NIBAN2 Protein Niban 2 in Homo sapiens (entries 1 to 242 of 1214)

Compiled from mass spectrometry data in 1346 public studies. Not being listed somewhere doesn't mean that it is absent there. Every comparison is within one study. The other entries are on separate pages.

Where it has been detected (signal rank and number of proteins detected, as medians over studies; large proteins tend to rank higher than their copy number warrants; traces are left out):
- adipose tissue mast cells — rank 55 of 3000 (1 study)
- placenta barrier model — rank 87 of 7000 (1 study)
- skin mast cells — rank 59 of 2900 (1 study)
- organotypic epidermis — rank 140 of 6700 (1 study)
- BT40 cells — rank 130 of 4600 (1 study)
- bronchial epithelial cells (Homo sapiens with Severe acute respiratory syndrome-related coronavirus) — rank 150 of 5400 (1 study)
- bronchial epithelial cells (Homo sapiens with Severe acute respiratory syndrome coronavirus 2) — rank 150 of 5400 (1 study)
- mesangial cells — rank 190 of 6800 (1 study)
- osteoblasts — rank 190 of 7100 (1 study)
- MRC-5 cells (Homo sapiens with Simian adenovirus Y25 with Severe acute respiratory syndrome coronavirus 2) — rank 180 of 5900 (1 study)
- skin-derived mast cells — rank 160 of 4100 (1 study)
- kidney tubular epithelial cells — rank 240 of 9200 (1 study)
- cancer-associated fibroblasts — rank 220 of 6700 (2 studies, 140 to 300)
- MCF7 and T47D cells — rank 240 of 7400 (1 study)
- intestinal epithelial cell monolayers — rank 210 of 5500 (1 study)
- esophageal epithelium — rank 140 of 2500 (1 study)
- ABC-1 cells — rank 170 of 3300 (1 study)
- renal proximal tubular epithelial cells (Homo sapiens with BK polyomavirus) — rank 270 of 7500 (1 study)
- bone marrow mesenchymal stem cells — rank 200 of 4000 (3 studies, 140 to 850)
- pericytes (Homo sapiens with Severe acute respiratory syndrome coronavirus 2) — rank 260 of 6500 (1 study)
- LM2 cells — rank 290 of 7400 (1 study)
- pericytes (Homo sapiens with Human immunodeficiency virus 1 with Severe acute respiratory syndrome coronavirus 2) — rank 270 of 6500 (1 study)
- Tig120 fibroblasts — rank 200 of 3500 (1 study)
- renal proximal tubular epithelial cells — rank 300 of 7500 (1 study)
- low-grade serous ovarian carcinoma cell lines — rank 260 of 5500 (1 study)
- BJ fibroblasts — rank 180 of 2500 (1 study)
- LS1034 cells — rank 330 of 7900 (1 study)
- LM3 cells — rank 290 of 5300 (1 study)
- trophectoderm stem cells — rank 220 of 3000 (1 study)
- GAMG cells — rank 330 of 7000 (2 studies, 280 to 390)
- mammary epithelial and breast cancer cell lines — rank 270 of 4300 (1 study)
- metastatic tumor — rank 190 of 2100 (1 study)
- BxPC-3 cells — rank 240 of 3300 (3 studies, 240 to 460)
- lung microvascular endothelial cells — rank 280 of 4600 (1 study)
- 1321N1 cells — rank 440 of 11000 (1 study)
- endothelial cells — rank 280 of 4300 (1 study)
- meibomian gland carcinoma cells — rank 260 of 3800 (1 study)
- SNU-C5 cells (Homo sapiens with Escherichia coli) — rank 410 of 9100 (1 study)
- foreskin fibroblasts — rank 230 of 3000 (3 studies, 110 to 480)
- SNU-C5 cells — rank 380 of 8000 (1 study)
- coronary artery smooth muscle cells — rank 260 of 3600 (2 studies, 210 to 310)
- WM239A cells — rank 370 of 7200 (1 study)
- esophagus — rank 230 of 2800 (6 studies, 99 to 540)
- olfactory neuroepithelial cells — rank 240 of 2900 (1 study)
- LX-2 cells — rank 380 of 7300 (2 studies, 300 to 470)
- SET-2 cells — rank 350 of 5900 (1 study)
- dermal microvascular endothelial cells — rank 380 of 6700 (2 studies, 340 to 420)
- amnion — rank 210 of 2100 (1 study)
- urothelial cells (Homo sapiens with BK polyomavirus) — rank 410 of 7500 (1 study)
- ARPE-19 cells — rank 390 of 6600 (2 studies, 220 to 550)
- pericytes — rank 380 of 6500 (1 study)
- HFF-1 cells — rank 330 of 4700 (4 studies, 240 to 420)
- BJ-5ta cells — rank 390 of 6400 (1 study)
- OECM-1 cells — rank 400 of 6700 (1 study)
- BT-549 cells — rank 370 of 5900 (4 studies, 320 to 650)
- limbal epithelial stem cells — rank 310 of 4100 (1 study)
- OE19 cells — rank 280 of 3200 (1 study)
- bone marrow stromal cells — rank 260 of 2800 (2 studies, 180 to 350)
- HFF-1 cells (Homo sapiens with Monkeypox virus) — rank 270 of 3000 (1 study)
- epithelial cells — rank 270 of 2900 (1 study)
- U-87 MG cells — rank 360 of 5200 (4 studies, 180 to 800)
- bone marrow stromal stem cells — rank 300 of 3700 (1 study)
- hTERT-BJ-5ta fibroblasts — rank 240 of 2300 (1 study)
- NCI-H1568 cells — rank 430 of 7200 (1 study)
- dental pulp stem cells — rank 340 of 4400 (1 study)
- internal thoracic artery endothelial cells — rank 280 of 3000 (1 study)
- SCaBER cells — rank 390 of 5400 (1 study)
- RCC4 cells — rank 420 of 6300 (1 study)
- myoblasts — rank 270 of 2700 (2 studies, 210 to 340)
- cervical squamous cell carcinoma cells — rank 420 of 6300 (1 study)
- enteroids — rank 420 of 6300 (1 study)
- DKFZ-BT40 cells — rank 400 of 5600 (1 study)
- lentoid bodies — rank 500 of 8700 (1 study)
- iPSC-derived myoblasts — rank 400 of 5700 (1 study)
- nasal epithelium ALI culture — rank 350 of 4300 (1 study)
- WPMY-1 cells — rank 300 of 3100 (1 study)
- PSN1 cells — rank 510 of 8900 (1 study)
- gingival fibroblasts (Homo sapiens with Human alphaherpesvirus 1) — rank 390 of 5200 (1 study)
- dermal lymphatic endothelial cells — rank 380 of 4600 (1 study)
- urothelial cells — rank 480 of 7500 (1 study)
- urothelial tumoroids — rank 340 of 3800 (1 study)
- dermal fibroblasts — rank 410 of 5300 (10 studies, middle half 330 to 660)
- SiHa cells (Homo sapiens with Human papillomavirus type 16) — rank 350 of 3900 (1 study)
- nasal epithelium ALI culture (Homo sapiens with Severe acute respiratory syndrome coronavirus 2) — rank 370 of 4300 (1 study)
- IMR-90 cells — rank 480 of 7500 (1 study)
- skin organoid epidermis — rank 470 of 7100 (1 study)
- skin fibroblasts — rank 340 of 3800 (9 studies, middle half 230 to 560)
- HFE145 cells — rank 270 of 2400 (1 study)
- SK-HEP-1 cells — rank 340 of 3600 (1 study)
- KGN cells — rank 360 of 4100 (3 studies, 250 to 450)
- giant cell tumor of bone cells — rank 480 of 7000 (1 study)
- UT-7 cells — rank 430 of 5900 (1 study)
- THP-1 cells (Homo sapiens with Mycobacterium marinum) — rank 320 of 3100 (1 study)
- cartilage chondrocytes — rank 320 of 3100 (1 study)
- MRC-5 cells — rank 350 of 3500 (3 studies, 180 to 350)
- EBC-1 cells — rank 410 of 5000 (2 studies, 360 to 460)
- aortic smooth muscle cells — rank 430 of 5300 (1 study)
- osteosarcoma cells — rank 500 of 7100 (1 study)
- RPE1 cells — rank 330 of 3000 (5 studies, 170 to 370)
- fibroblasts — rank 460 of 5700 (6 studies, 170 to 960)
- NUGC cells — rank 280 of 2200 (1 study)
- HFF-1 cells (Homo sapiens with Human betaherpesvirus 5) — rank 430 of 5100 (1 study)
- myoblasts (Homo sapiens with Zika virus) — rank 340 of 3300 (1 study)
- SQ20B cells — rank 340 of 3200 (1 study)
- HUVEC — rank 470 of 6000 (7 studies, 210 to 760)
- SCC61 cells — rank 350 of 3300 (1 study)
- podocytes — rank 310 of 2700 (2 studies, 180 to 450)
- HUVEC-CS cells — rank 470 of 5900 (1 study)
- SK-OV-3 cells — rank 410 of 4400 (4 studies, 260 to 490)
- WI-38 cells — rank 310 of 2500 (1 study)
- intestinal organoid monolayers (Homo sapiens with microbial community) — rank 500 of 6300 (1 study)
- THP-1 macrophages (Homo sapiens with Vaccinia virus) — rank 530 of 7200 (1 study)
- HaCaT cells (Homo sapiens with Human alphaherpesvirus 1) — rank 470 of 5800 (1 study)
- kidney endothelial cells — rank 570 of 8500 (1 study)
- lung endothelial cells — rank 580 of 8500 (1 study)
- bone marrow mesenchymal stromal cells — rank 430 of 4800 (2 studies, 260 to 610)
- U251 cells — rank 460 of 5400 (3 studies, 360 to 730)
- 1BR3-hTERT cells — rank 540 of 7400 (1 study)
- luminal progenitor cells — rank 480 of 5800 (1 study)
- SKOV3-IP1 cells — rank 500 of 6300 (1 study)
- cardiac fibroblasts — rank 360 of 3200 (2 studies, 230 to 480)
- exocrine pancreas — rank 480 of 5800 (2 studies, 470 to 490)
- iPSC-derived astrocytes (Homo sapiens with JC polyomavirus) — rank 550 of 7600 (1 study)
- articular chondrocytes — rank 400 of 4000 (2 studies, 380 to 420)
- HFFF-TERT fibroblasts (Homo sapiens with Vaccinia virus) — rank 530 of 6900 (2 studies, 500 to 570)
- MDA-MB-231-LM2 cells — rank 480 of 5600 (1 study)
- brain endothelial cells — rank 600 of 8500 (1 study)
- colon goblet cells — rank 530 of 6800 (1 study)
- HFFF-TERT fibroblasts — rank 540 of 6900 (2 studies, 530 to 550)
- RPTEC/TERT1 cells — rank 380 of 3300 (2 studies, 340 to 410)
- mesenchymal stem cells — rank 450 of 4800 (4 studies, 280 to 1600)
- RERF-LC-KJ cells — rank 380 of 3300 (1 study)
- A549 cells (Homo sapiens with Influenza B virus) — rank 480 of 5300 (1 study)
- fibroblasts (Homo sapiens with human cytomegalovirus) — rank 540 of 6600 (1 study)
- HSMM-C3 cells — rank 430 of 4100 (1 study)
- MFM223 and MDA-MB-231 cells — rank 560 of 6900 (1 study)
- urothelial tumor cells — rank 410 of 3700 (1 study)
- GP2d cells — rank 530 of 6200 (1 study)
- honeycomb cyst airway — rank 400 of 3500 (1 study)
- blood outgrowth endothelial cells — rank 620 of 8300 (1 study)
- cardiac endothelial cells — rank 630 of 8400 (1 study)
- aortic endothelial cells — rank 540 of 6100 (2 studies, 470 to 620)
- pancreatic tumor — rank 500 of 5100 (4 studies, 460 to 580)
- hTERT RPE-1 cells — rank 600 of 7100 (3 studies, 290 to 690)
- bladder cancer cell lines — rank 490 of 4900 (1 study)
- A-498 cells — rank 520 of 5300 (2 studies, 450 to 590)
- H441 cells — rank 630 of 7600 (3 studies, 550 to 910)
- glioma stem cells — rank 610 of 7000 (3 studies, 420 to 1300)
- MDA-MB-231 cells — rank 470 of 4100 (40 studies, middle half 310 to 730)
- NCH82 cells — rank 370 of 2600 (1 study)
- astrocytes (Homo sapiens with Severe acute respiratory syndrome coronavirus 2) — rank 540 of 5600 (1 study)
- synovial membrane — rank 610 of 7000 (1 study)
- TIG-3 cells — rank 600 of 6700 (1 study)
- iPSC-derived macrophages — rank 490 of 4500 (4 studies, 240 to 650)
- bronchial epithelial cells — rank 450 of 3700 (3 studies, 210 to 570)
- valve interstitial cells — rank 640 of 7600 (1 study)
- EGI-1 cells — rank 560 of 5800 (1 study)
- tumor pericytes — rank 560 of 5600 (1 study)
- iPSC-derived endothelial cells — rank 610 of 6700 (1 study)
- HFFF2 cells — rank 610 of 6700 (1 study)
- liver endothelial cells — rank 690 of 8400 (1 study)
- HT-29 cells — rank 630 of 7100 (6 studies, 420 to 1400)
- synovial fibroblasts — rank 480 of 4100 (2 studies, 210 to 750)
- triple-negative breast cancer cells — rank 360 of 2300 (1 study)
- glioblastoma cells — rank 550 of 5200 (4 studies, 350 to 800)
- epidermis of skin equivalent — rank 460 of 3700 (1 study)
- BLM cells — rank 670 of 7700 (1 study)
- lung tumor — rank 530 of 4700 (5 studies, 410 to 930)
- cholangiocytes — rank 670 of 7500 (1 study)
- HFFF-TERT fibroblasts (Homo sapiens with human cytomegalovirus) — rank 600 of 5800 (1 study)
- prostate cancer organoids — rank 680 of 7100 (1 study)
- NCI-H292 cells — rank 370 of 2000 (1 study)
- adrenal gland — rank 650 of 6300 (3 studies, 560 to 1000)
- exocrine pancreas parenchyma — rank 410 of 2500 (1 study)
- tumor — rank 650 of 6200 (1 study)
- SW1710 cells — rank 420 of 2500 (1 study)
- LS180 cells — rank 860 of 11000 (1 study)
- low-grade serous ovarian cancer cells — rank 490 of 3400 (1 study)
- uterine fluid — rank 410 of 2400 (1 study)
- HBEC3-KT cells — rank 570 of 4600 (1 study)
- chorionic villi — rank 280 of 1100 (2 studies, 270 to 300)
- N/TERT keratinocytes — rank 580 of 4700 (1 study)
- colorectal adenoma — rank 610 of 5200 (2 studies, 500 to 730)
- SK-MEL-28 cells — rank 710 of 7000 (2 studies, 480 to 940)
- gastric cancer cell lines — rank 740 of 7500 (1 study)
- DKFZ-BT66 cells — rank 640 of 5700 (1 study)
- skin — rank 500 of 3400 (11 studies, middle half 480 to 690)
- ovarian tumor — rank 730 of 7300 (3 studies, 590 to 1600)
- skeletal muscle myotubes — rank 500 of 3400 (2 studies, 220 to 780)
- BT-474 cells — rank 660 of 5800 (4 studies, 570 to 970)
- NCI-H1975 cells — rank 640 of 5500 (2 studies, 460 to 810)
- NUGC-4 cells — rank 420 of 2300 (1 study)
- HFF cells infected with parasites (Toxoplasma gondii with Homo sapiens) — rank 550 of 4000 (1 study)
- RKO cells — rank 630 of 5200 (9 studies, middle half 570 to 700)
- ovarian carcinoma — rank 580 of 4400 (1 study)
- pancreatic tumor epithelium — rank 490 of 3200 (1 study)
- THP-1 macrophages — rank 610 of 4800 (9 studies, middle half 400 to 970)
- astrocytes (Homo sapiens with Human immunodeficiency virus 1 with Severe acute respiratory syndrome coronavirus 2) — rank 660 of 5600 (1 study)
- testicular peritubular cells — rank 450 of 2600 (2 studies, 410 to 490)
- H1299 cells — rank 760 of 7300 (3 studies, 620 to 890)
- HCCLM3 cells — rank 680 of 5800 (1 study)
- SK-N-SH cells (Homo sapiens with Severe acute respiratory syndrome coronavirus 2) — rank 600 of 4600 (1 study)
- A549-hACE2 cells — rank 730 of 6700 (1 study)
- adipose-derived stem cells — rank 490 of 3100 (1 study)
- KM12L4a cells — rank 670 of 5600 (1 study)
- SNU-387 cells — rank 720 of 6300 (2 studies, 660 to 780)
- bone marrow mesenchymal progenitor cells — rank 530 of 3500 (1 study)
- trophoblast stem cells — rank 650 of 5200 (2 studies, 280 to 1000)
- intrahepatic cholangiocarcinoma cell lines — rank 470 of 2700 (1 study)
- HCA2 fibroblasts — rank 400 of 2000 (1 study)
- mitral valve — rank 500 of 3000 (1 study)
- A375 cells — rank 680 of 5500 (15 studies, middle half 390 to 960)
- pancreas — rank 550 of 3600 (6 studies, 380 to 700)
- epidermis — rank 440 of 2300 (3 studies, 320 to 630)
- SCC13 cells — rank 610 of 4400 (1 study)
- H226 cells — rank 520 of 3100 (1 study)
- A375R cells — rank 700 of 5600 (1 study)
- Calu-3 cells (Homo sapiens with Severe acute respiratory syndrome coronavirus 2) — rank 800 of 7400 (4 studies, 310 to 1200)
- H4 cells — rank 670 of 5100 (1 study)
- liver sinusoidal endothelial cells — rank 770 of 6800 (1 study)
- PNT1A cells — rank 680 of 5300 (1 study)
- mature monocyte-derived dendritic cells (Homo sapiens with human herpesvirus 1) — rank 570 of 3800 (1 study)
- transplanted colon organoids — rank 640 of 4700 (1 study)
- A549 cells (Homo sapiens with Simian adenovirus Y25 with Severe acute respiratory syndrome coronavirus 2) — rank 750 of 6400 (1 study)
- A549-hACE2 cells (Homo sapiens with Severe acute respiratory syndrome coronavirus 2) — rank 770 of 6700 (1 study)
- monocyte-derived mature dendritic cells (Homo sapiens with Human alphaherpesvirus 1) — rank 590 of 3900 (1 study)
- monocyte-derived dendritic cells — rank 440 of 2100 (1 study)
- AC16 cells (Homo sapiens with Severe acute respiratory syndrome coronavirus 2) — rank 630 of 4400 (1 study)
- cervix — rank 200 of 460 (1 study)
- MDA-MB-468 cells — rank 710 of 5600 (5 studies, 600 to 1400)
- fibroblasts (Homo sapiens with Murine respirovirus) — rank 820 of 7300 (1 study)
- NCI-H1650 cells — rank 560 of 3300 (1 study)
- HPNE cells — rank 680 of 4900 (1 study)
- mature monocyte-derived dendritic cells (Homo sapiens with human herpesvirus 2) — rank 600 of 3800 (1 study)
- dermis — rank 480 of 2500 (2 studies, 280 to 690)
- lung adenocarcinoma cells — rank 730 of 5600 (3 studies, 650 to 1400)
- ocular surface — rank 390 of 1600 (1 study)
- SK-MEL-147 cells — rank 860 of 8000 (1 study)
- keratinocytes — rank 620 of 4100 (6 studies, 160 to 1200)
- LN-229 cells — rank 430 of 2000 (2 studies, 69 to 800)
- SK-MEL-2 cells — rank 880 of 8000 (1 study)
- monocyte-derived macrophages — rank 610 of 3900 (10 studies, middle half 480 to 790)